**Asf1b – Histone chaperone ASF1B in Mus musculus**

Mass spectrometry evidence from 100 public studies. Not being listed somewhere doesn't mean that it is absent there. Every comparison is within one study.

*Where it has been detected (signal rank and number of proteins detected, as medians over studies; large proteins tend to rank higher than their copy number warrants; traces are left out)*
* MII oocytes	#990 of 5200 (2 studies, 610 to 1400)
* late 1-cell embryo	#1100 of 5200 (2 studies, 780 to 1400)
* mIMCD3 cells	#1200 of 5400 (1 study)
* CD4+ T cells	#1500 of 6100 (3 studies, 1500 to 1700)
* late 2-cell embryo	#1500 of 5200 (2 studies, 1200 to 1800)
* C2C12 myotubes	#1300 of 3600 (1 study)
* MutuDC cells	#1900 of 6400 (1 study)
* CD8+ T cells	#1900 of 6700 (7 studies, 1100 to 5200)
* bone marrow	#2100 of 7600 (2 studies, 1900 to 2400)
* spinal cord stem cell cultures	#2300 of 7700 (1 study)
* retinal progenitor cells	#1800 of 4700 (1 study)
* testis	#2400 of 7200 (5 studies, 1600 to 3700)
* spermatocytes	#2500 of 7000 (1 study)
* thymus	#2800 of 7900 (2 studies, 1500 to 4100)
* bone marrow monocytes	#2100 of 4100 (1 study)
* embryonic stem cells	#2500 of 6000 (8 studies, middle half 1800 to 3300)
* neocortex	#2400 of 5100 (1 study)
* cytotoxic T cells	#2800 of 6600 (5 studies, 2300 to 3300)
* embryo	#2500 of 5400 (2 studies, 1800 to 3300)
* Ba/F3 cells	#2300 of 4300 (2 studies, 1800 to 2800)
* hematopoietic progenitor cells	#2900 of 6600 (1 study)
* spleen	#3200 of 7800 (6 studies, 1700 to 5100)
* J774A.1 cells	#2800 of 5900 (1 study)
* T-cell blasts	#2400 of 4100 (1 study)
* γδT17 cells	#2900 of 6100 (1 study)
* small intestine epithelium	#2600 of 4900 (1 study)
* bone marrow pro/pre-B cells	#2400 of 4200 (1 study)
* intestine	#3400 of 8000 (1 study)
* GT1-7 cells	#2300 of 3700 (1 study)
* T cells	#3200 of 6800 (2 studies, 2200 to 4200)
* lineage-negative bone marrow cells	#2500 of 4000 (1 study)
* IMG microglial cells	#3600 of 8300 (1 study)
* RAW264.7 cells	#3000 of 5700 (2 studies, 2100 to 3900)
* head	#3000 of 5800 (1 study)
* spermatogonia	#3100 of 5900 (2 studies, 2200 to 4000)
* neuroblastoma tumor	#3700 of 8200 (2 studies, 3200 to 4100)
* embryonic fibroblasts	#3400 of 6900 (5 studies, 3100 to 5300)
* MIN6 cells	#3800 of 8300 (1 study)
* neural stem cells	#3300 of 6200 (2 studies, 1700 to 5000)
* colon epithelial cells	#2900 of 4700 (1 study)
* colon	#4200 of 8800 (3 studies, 2500 to 4300)
* kidney medullary cells	#2900 of 4200 (1 study)
* immortalized bone marrow-derived macrophages	#3500 of 6300 (1 study)
* BV-2 cells	#4000 of 8100 (1 study)
* AML cells	#3400 of 5600 (1 study)
* Hoxb8 progenitor cells	#3100 of 4800 (1 study)
* round spermatids	#3600 of 6100 (2 studies, 3500 to 3700)
* lung tumor	#3100 of 4400 (1 study)
* MEF cells	#3300 of 5100 (1 study)
* immortalized macrophages	#3300 of 4900 (1 study)
* Neuro-2a cells	#3400 of 5200 (2 studies, 2100 to 4700)
* muscle stem cells	#4000 of 6900 (1 study)
* Hepa 1-6 cells	#4500 of 7800 (1 study)
* blood progenitor cells	#4700 of 8300 (1 study)
* NIH-3T3 cells	#4500 of 6800 (1 study)
* anterior presomitic mesoderm	#4900 of 7500 (1 study)
* somites	#4900 of 7500 (1 study)
* posterior presomitic mesoderm	#5000 of 7400 (1 study)

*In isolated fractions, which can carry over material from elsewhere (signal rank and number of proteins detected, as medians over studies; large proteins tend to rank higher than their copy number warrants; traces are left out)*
* stem cells, chromatin	#970 of 4300 (1 study)

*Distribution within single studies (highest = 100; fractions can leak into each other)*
* MII oocytes 100, late 1-cell embryo 77, late 2-cell embryo 47, 4-cell embryo 41, down to blastocyst 26
* BV-2 cells 100, microglia 2
* fractions of neural stem cells: cytosol 100, whole 56, nucleus 21

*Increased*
* LPS + IL-4 stimulation vs naive, in primary B cells from mouse lymph nodes, activated in culture: quantified only in LPS + IL-4 (n=3)
* LPS and IL-4 (24 h) vs naive, in CD19+ B cells sorted from lymph nodes of adult C57BL/6 mice: 2.1-fold (n=3)
* late G1 (high phospho-Rb) vs G0/early G1 (low phospho-Rb), in activated OT-1 CD8 T cells expanded in culture from mouse lymph nodes, fixed and sorted by cell cycle phase: 1.5-fold (n=3)
* CD3/CD28 stimulation for 48 h vs not stimulated, Foxk1 knockout, in CD8+ T cells from wild-type mice: 6.6-fold (n=4)
* 24 h of epiblast-like cell induction vs untreated, in mouse embryonic stem cells (E14TG2a) differentiated towards epiblast-like cells: 1.6-fold (n=4)
* low arginine vs normal arginine medium, both with DMSO, in mouse MBEC4 brain microvascular endothelial cells: 1.9-fold (n=3)
* low arginine vs normal arginine medium, both with GCN2iB, in mouse MBEC4 brain microvascular endothelial cells: 1.7-fold (n=3)
* Ndufs4 knockout vs non-targeting control, in allograft tumors of mouse melanoma cells grown in C57BL/6 mice: 1.6-fold (n=4)
* Erk1 R84H vs wild-type Erk1, day 3, in NIH3T3 mouse fibroblast stable clones expressing human Erk1: 2-fold (n=3)

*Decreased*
* Eif4a1 knockout vs wild type, in splenic B cells from Cd23-cre mice activated for 24 h on CD40L-expressing feeder cells with IL-4: 2.2-fold (n=3)
* rapamycin vs no rapamycin, both with anti-IgM + anti-CD40 + IL-4, in primary B cells from mouse lymph nodes, activated in culture: 2.9-fold (n=3)
* MYCi361 vs untreated, both activated, in primary B cells from mouse lymph nodes: 2.1-fold (n=3)
* TLR9 ligand added vs none, in wild-type B cells stimulated with anti-IgM and anti-CD40, in splenic CD23+ B cells from mice, purified and stimulated in vitro: 1.9-fold (n=4)
* TLR9 ligand added vs none, in Rock1 knockout B cells stimulated with anti-IgM and anti-CD40, in splenic CD23+ B cells from mice, purified and stimulated in vitro: 1.9-fold (n=4)
* adenine-induced chronic kidney disease vs control diet, both vehicle-treated, in tibial bone marrow of adult male C57BL/6JCrl mice: 1.5-fold (n=5)
* Compound 27 Elovl1 inhibitor (7 days) vs vehicle, in membrane fraction of bone marrow cells from INR leukemic mice co-cultured with bone marrow endothelial cells: 1.9-fold (n=3)
* sorafenib vs DMSO, in C2C12 mouse myotubes: 1.7-fold (n=3)
* CD3/CD28 activation for 24 h vs non-stimulated, empty vector, in primary CD4+ T cells from mice transduced with an empty vector: 1.7-fold (n=4)
* CD3/CD28 activation for 48 h vs non-stimulated, empty vector, in primary CD4+ T cells from mice transduced with an empty vector: 2.1-fold (n=4)
* Usp30 knockout vs wild type, IL-2 maintained, in in vitro activated cytotoxic T lymphocytes from mouse, maintained in IL-2: 1.5-fold (n=4)
* cycloheximide vs none, during 4.5 h anti-CD3 restimulation, wild type, in in vitro activated cytotoxic T lymphocytes from mouse, maintained in IL-2: 2.1-fold (n=4)
* cycloheximide vs none, during 4.5 h anti-CD3 restimulation, Usp30 knockout, in in vitro activated cytotoxic T lymphocytes from mouse, maintained in IL-2: 1.6-fold (n=4)
* 200 nM halofuginone (5 h) vs untreated, in eIF2α S/S cells, in mouse embryonic fibroblasts with wild-type eIF2α (S/S): 1.6-fold (n=2)
* Ctu1 knockout vs control, both with 50 nM rapamycin, in mouse EPP2 pancreatic cancer cells with doxycycline-induced Cas9: 1.6-fold (n=5)
* Elp3 knockout vs control, both with 50 nM rapamycin, in mouse EPP2 pancreatic cancer cells with doxycycline-induced Cas9: 1.6-fold (n=5)
* 50 nM rapamycin (40 h) vs DMSO in Ctu1 knockout cells, in mouse EPP2 pancreatic cancer cells with doxycycline-induced Cas9: 1.7-fold (n=5)
* 50 nM rapamycin (40 h) vs DMSO in Elp3 knockout cells, in mouse EPP2 pancreatic cancer cells with doxycycline-induced Cas9: 1.6-fold (n=5)
* LPS (24 h) vs untreated, in wild type cells, in immortalized adult-derived mouse microglial (IMG) cells: 1.6-fold (n=3)
* late 2-cell embryo vs late 1-cell embryo, in mouse oocytes and preimplantation embryos: 1.6-fold (n=3)
* Neisseria OMVs (50 µg/mL, 24 h) vs PBS, in mouse macrophages in culture: 11-fold (n=3)
* osmotic stress (sucrose 450 mosm/L, 24 h) vs control medium, both mock transfected, in mouse embryonic fibroblast (MEF) cells: 1.6-fold (n=5)
* CpG vs mock, in MutuDC dendritic cell line from mouse: 2.5-fold (n=3)
* round spermatids vs late diplotene spermatocytes, in sorted male germ cells from mouse testis: 1.6-fold (n=3)
* 4 weeks vs 1 week of age, in spleen of C57BL/6J mice: 2.4-fold (n=10)
* 8 weeks vs 4 weeks of age, in spleen of C57BL/6J mice: 2.1-fold (n=10)
* hypoxia vs normoxia, wild type, in murine T cells: 1.7-fold (n=4)
* Stra8-Cre Rnu11 (U11 snRNA) knockout vs control, in testes of postnatal day 14 mice: 2-fold (n=3)
* IL-1β and IL-23 (psoriatic) vs IL-7 alone (homeostatic), in in vitro-expanded IL-17-producing γδ T cells from mouse lymph nodes: 1.7-fold (n=12)

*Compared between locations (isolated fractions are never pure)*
* CD11b-high vs CD11b-low precursors, both from control mice, in Mus musculus bone marrow monocytes: 2-fold lower (n=4)
* nucleus vs cytosol, in mouse neural stem cells: 4.5-fold lower (n=4)

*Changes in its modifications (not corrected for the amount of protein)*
* S198 phosphorylation (Q9DAP7): Fgfr2 lacking exon 18 fused to Bicc1 vs full-length Fgfr2 fused to Bicc1, in mouse NMuMG mammary epithelial cells stably expressing the indicated construct: 1.9-fold lower (n=3)